Prkar2b, cAMP-dependent protein kinase type II-beta regulatory subunit in Mus musculus (entries 1 to 177 of 354)

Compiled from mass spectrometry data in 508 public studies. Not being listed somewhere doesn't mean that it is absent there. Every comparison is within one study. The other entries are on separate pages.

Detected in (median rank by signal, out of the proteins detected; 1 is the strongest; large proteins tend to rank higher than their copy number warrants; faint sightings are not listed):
  subcutaneous adipose tissue; rank 140 of 6200 (2 studies, 120 to 160)
  visceral adipose tissue; rank 150 of 6300 (2 studies, 97 to 190)
  cortical neurons (Mus musculus with West Nile virus); rank 140 of 4800 (1 study)
  adipose tissue; rank 250 of 6500 (1 study)
  nucleus accumbens; rank 150 of 1700 (4 studies, 110 to 240)
  primary neurons; rank 260 of 5000 (2 studies, 160 to 350)
  epididymal white adipose tissue; rank 260 of 4800 (5 studies, 110 to 420)
  mixed forebrain culture; rank 220 of 3300 (1 study)
  brown adipose tissue; rank 250 of 3800 (12 studies, middle half 210 to 290)
  frontal cortex; rank 260 of 4200 (3 studies, 240 to 460)
  cortical neurons; rank 300 of 4900 (9 studies, middle half 230 to 330)
  striatum; rank 320 of 4700 (11 studies, middle half 220 to 360)
  prefrontal cortex; rank 360 of 5600 (4 studies, 270 to 560)
  caudate putamen; rank 210 of 1500 (1 study)
  thalamus; rank 420 of 5200 (2 studies, 260 to 590)
  corpus callosum; rank 430 of 5100 (2 studies, 280 to 580)
  gonadal adipose tissue; rank 500 of 6400 (1 study)
  cerebral cortex; rank 420 of 4400 (16 studies, middle half 360 to 540)
  cortico-hippocampal neurons; rank 400 of 3800 (1 study)
  subcutaneous white adipose tissue; rank 530 of 6100 (3 studies, 350 to 670)
  ovary; rank 600 of 6900 (2 studies, 360 to 830)
  cultured hippocampal neurons; rank 480 of 4400 (1 study)
  cortex; rank 440 of 3400 (4 studies, 300 to 910)
  medial prefrontal cortex; rank 380 of 2400 (1 study)
  brain; rank 520 of 4400 (47 studies, middle half 340 to 650)
  ventral tegmental area; rank 440 of 3200 (1 study)
  granulosa cells; rank 450 of 3200 (1 study)
  hypothalamus; rank 500 of 3900 (9 studies, middle half 380 to 570)
  forebrain excitatory neurons; rank 570 of 4700 (1 study)
  olfactory bulb; rank 500 of 3600 (3 studies, 500 to 1400)
  gonadal white adipocytes; rank 760 of 7600 (1 study)
  motor cortex; rank 400 of 2100 (1 study)
  medial forebrain bundle; rank 370 of 1500 (1 study)
  hippocampus; rank 620 of 4100 (47 studies, middle half 470 to 940)
  hippocampal neurons; rank 850 of 7300 (2 studies, 560 to 1100)
  brainstem; rank 720 of 5000 (2 studies, 310 to 1100)
  leukemia stem cells; rank 800 of 6100 (2 studies, 670 to 930)
  lung fibroblasts; rank 900 of 7100 (1 study)
  midbrain; rank 770 of 5100 (1 study)
  ventral mesencephalon; rank 420 of 1500 (1 study)
  bEnd.3 cells; rank 830 of 5300 (2 studies, 660 to 1000)
  embryonic cerebral cortex; rank 910 of 6200 (2 studies, 660 to 1200)
  brain interstitial fluid; rank 260 of 510 (1 study)
  peripheral nerve; rank 630 of 2900 (1 study)
  lymph node fibroblastic reticular cells; rank 620 of 2800 (1 study)
  C2C12 cells; rank 940 of 6100 (2 studies, 880 to 1000)
  spinal cord; rank 690 of 3300 (6 studies, 400 to 1600)
  neural progenitor cells; rank 830 of 4600 (2 studies, 690 to 980)
  TtT/GF cells; rank 550 of 2000 (1 study)
  submandibular gland; rank 780 of 3900 (1 study)
  alveolar macrophages; rank 800 of 4000 (1 study)
  Ba/F3 cells; rank 910 of 4900 (3 studies, 740 to 960)
  preMegE bone marrow progenitors; rank 860 of 4200 (1 study)
  tenocytes; rank 1100 of 6200 (1 study)
  orthotopic ovarian tumor; rank 430 of 930 (1 study)
  cortical projection neurons; rank 530 of 1400 (1 study)
  dentate gyrus; rank 900 of 3800 (2 studies, 700 to 1100)
  mast cells; rank 1200 of 6600 (1 study)
  preCFU-E bone marrow progenitors; rank 1000 of 4400 (1 study)
  cone photoreceptors; rank 510 of 1100 (1 study)
  circle of Willis; rank 960 of 4000 (1 study)
  neural retina; rank 1200 of 6200 (2 studies, 1200 to 1300)
  pancreatic islets; rank 1200 of 5700 (6 studies, 610 to 1500)
  primary myoblasts; rank 1100 of 5000 (2 studies, 930 to 1400)
  muscle satellite cells; rank 840 of 2700 (1 study)
  sciatic nerve; rank 1200 of 5500 (6 studies, 420 to 2300)
  3T3-L1 adipocytes; rank 890 of 3000 (1 study)
  dorsal root ganglion; rank 1500 of 7900 (3 studies, 670 to 1500)
  calvarial osteoblasts; rank 1200 of 4800 (1 study)
  C2C12 myoblasts; rank 690 of 1700 (1 study)
  muscle stem cells; rank 1300 of 5900 (2 studies, 1100 to 1500)
  blood progenitor cells; rank 1500 of 8300 (1 study)
  cortical cultures (Mus musculus with Human alphaherpesvirus 1); rank 1100 of 4100 (1 study)
  synovial fluid cells; rank 960 of 3100 (1 study)
  forebrain; rank 1200 of 4700 (2 studies, 300 to 2100)
  reticulocytes; rank 770 of 2000 (1 study)
  LM3 cells; rank 1300 of 5800 (1 study)
  NCU10K cells; rank 1000 of 3600 (1 study)
  neuroblastoma tumor; rank 1600 of 8200 (2 studies, 1400 to 1900)
  retina; rank 1200 of 4500 (12 studies, middle half 930 to 1300)
  tendon; rank 1100 of 3600 (1 study)
  cortical cultures; rank 930 of 2700 (2 studies, 750 to 1100)
  neocortex; rank 1300 of 5100 (1 study)
  liver-recruited macrophages; rank 1300 of 4600 (1 study)
  testis; rank 1700 of 7800 (4 studies, 1500 to 4300)
  hippocampal slice culture; rank 820 of 1800 (1 study)
  mini-oocytes; rank 1500 of 6000 (1 study)
  embryo head; rank 1700 of 7400 (1 study)
  hematopoietic stem cells; rank 780 of 1500 (3 studies, 520 to 830)
  NIH-3T3 cells; rank 1400 of 4600 (8 studies, middle half 930 to 1600)
  jejunum; rank 1800 of 7600 (2 studies, 1800 to 1900)
  skeletal muscle; rank 1100 of 3000 (6 studies, 800 to 3600)
  MH22a cells; rank 1700 of 6300 (1 study)
  iKras PDAC cells; rank 1500 of 5100 (1 study)
  blood myeloid cells; rank 1600 of 6000 (1 study)
  GT1-7 cells; rank 1300 of 3700 (1 study)
  aorta; rank 1400 of 4200 (2 studies)
  dentate gyrus granule cell layer; rank 1300 of 3700 (1 study)
  NSC-34 cells; rank 1700 of 6300 (1 study)
  LLC cells; rank 1600 of 5500 (1 study)
  cerebellum; rank 1700 of 5700 (8 studies, middle half 1400 to 1900)
  LSK hematopoietic stem and progenitor cells; rank 860 of 1500 (1 study)
  suprachiasmatic nucleus; rank 860 of 1500 (1 study)
  MutuDC cells; rank 1800 of 6400 (1 study)
  CT26 cells; rank 1000 of 2100 (1 study)
  brain endothelial cells; rank 1500 of 4300 (5 studies, 860 to 2300)
  fibroblasts; rank 1800 of 6400 (2 studies, 1700 to 2000)
  stomach; rank 2000 of 7700 (3 studies, 1900 to 3500)
  kidney medullary cells; rank 1500 of 4200 (1 study)
  sublingual gland; rank 1400 of 3900 (1 study)
  lens fiber cells; rank 1100 of 2300 (1 study)
  Hoxb8-FL cells; rank 1200 of 2600 (1 study)
  bone marrow neutrophils; rank 1500 of 4100 (2 studies, 1400 to 1600)
  hematopoietic progenitor cells; rank 2000 of 6600 (1 study)
  hippocampal CA pyramidal cell layer; rank 1500 of 3800 (1 study)
  embryonic fibroblasts; rank 2000 of 6400 (19 studies, middle half 1500 to 2300)
  pancreatic cancer cells; rank 2100 of 7100 (1 study)
  lineage-negative bone marrow cells; rank 1600 of 4000 (1 study)
  cochlea; rank 890 of 1300 (1 study)
  thymus; rank 2200 of 7800 (3 studies, 2100 to 3300)
  B16 cells; rank 1900 of 5600 (1 study)
  B16-F10 cells; rank 2200 of 7400 (1 study)
  cerebral microvessels; rank 1200 of 2300 (1 study)
  lacrimal gland; rank 1000 of 1500 (1 study)
  muscle; rank 1600 of 3500 (1 study)
  lung neutrophils; rank 1700 of 4000 (2 studies, 1300 to 2100)
  pericytes; rank 1900 of 5000 (1 study)
  spinal cord stem cell cultures; rank 1900 of 4900 (1 study)
  Y1 cells; rank 1600 of 3400 (1 study)
  bone marrow monocytes; rank 1700 of 4100 (1 study)
  spinal cord macrophages; rank 2500 of 8400 (1 study)
  spleen; rank 2300 of 7000 (10 studies, middle half 1900 to 2700)
  blood basophils; rank 1700 of 3700 (1 study)
  back skin; rank 1700 of 3600 (1 study)
  bone marrow; rank 2300 of 6200 (3 studies, 1100 to 2600)
  T cells; rank 2400 of 6800 (2 studies, 1700 to 3000)
  thoracic aorta; rank 1900 of 4400 (2 studies, 550 to 3200)
  inhibitory forebrain neurons; rank 1800 of 3800 (1 study)
  lung; rank 2200 of 5700 (17 studies, middle half 1800 to 2500)
  femur; rank 2300 of 6200 (1 study)
  preosteoclasts; rank 2200 of 5600 (1 study)
  cancer-associated fibroblasts; rank 2200 of 5500 (1 study)
  Hoxb8 progenitor cells; rank 2100 of 4800 (1 study)
  Neuro-2a cells; rank 2500 of 6900 (3 studies, 2000 to 4600)
  retinal progenitor cells; rank 2100 of 4700 (1 study)
  cortical astrocytes; rank 2500 of 6500 (1 study)
  pelvis; rank 2400 of 6100 (1 study)
  alveolar type 2 cells; rank 1900 of 3700 (1 study)
  blood plasma; rank 1500 of 2400 (1 study)
  neural stem cells; rank 2500 of 6500 (2 studies, 2400 to 2700)
  forearm bone; rank 2500 of 6400 (1 study)
  spermatogonia; rank 2400 of 5900 (2 studies)
  Purkinje cells; rank 1600 of 2600 (1 study)
  reprogrammed hepatocytes; rank 2000 of 3800 (1 study)
  microglia; rank 2700 of 7400 (3 studies, 2100 to 5000)
  bone marrow-derived macrophages (Mus musculus with Mycobacterium avium); rank 1500 of 2100 (1 study)
  AML cells; rank 2500 of 5600 (1 study)
  CLU177 cells; rank 2100 of 4100 (1 study)
  head; rank 2500 of 5800 (1 study)
  kidney; rank 2600 of 6400 (8 studies, middle half 2300 to 3400)
  small cell lung cancer cells; rank 2500 of 5700 (1 study)
  bone marrow-derived dendritic cells; rank 1900 of 3200 (1 study)
  mIMCD-3 cells; rank 2400 of 5100 (2 studies, 2000 to 2800)
  mammary tumor cells; rank 1800 of 2700 (1 study)
  oocytes; rank 2100 of 3600 (4 studies, 710 to 2200)
  colon epithelial cells; rank 2400 of 4700 (1 study)
  colon; rank 3200 of 8200 (4 studies, 2300 to 4800)
  fetal liver HSPCs; rank 2200 of 3800 (1 study)
  spermatocytes; rank 3000 of 7000 (1 study)
  C2C12 myotubes; rank 2200 of 3800 (3 studies, 1400 to 3000)
  somites; rank 3200 of 7500 (1 study)
  Pfa1 cells; rank 2300 of 4100 (1 study)
  liver; rank 2800 of 5700 (11 studies, middle half 2000 to 3400)
  forepaw; rank 2100 of 3500 (1 study)
  cecum; rank 2400 of 4200 (1 study)
  astrocytes; rank 3100 of 6800 (2 studies, 2600 to 3600)
  quadriceps muscle; rank 2100 of 3100 (1 study)